## Thyronine

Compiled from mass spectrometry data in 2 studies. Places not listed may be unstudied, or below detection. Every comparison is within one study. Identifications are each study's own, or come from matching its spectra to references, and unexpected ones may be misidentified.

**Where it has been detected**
urine (Homo sapiens) [1 study]
feces (Mus musculus) [1 study]
feces (Mus musculus with Limosilactobacillus reuteri) [1 study]